== Caenorhabditis elegans CELE_F25H8.1, tRNA (guanine(9)-N(1))-methyltransferase ==

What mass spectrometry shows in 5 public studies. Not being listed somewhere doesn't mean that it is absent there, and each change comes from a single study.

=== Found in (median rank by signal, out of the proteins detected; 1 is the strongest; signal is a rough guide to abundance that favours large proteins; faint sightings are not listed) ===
  young adult — rank 2600 of 5200 (2 studies, 2000 to 3200)
  whole organism — rank 2500 of 4500 (1 study)
  whole animal — rank 3300 of 6000 (1 study)

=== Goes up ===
  whole adult Caenorhabditis elegans worms fed E. coli HT115 | ncl-1 RNAi vs control RNAi at adult day 6 | 1.8x (n=5)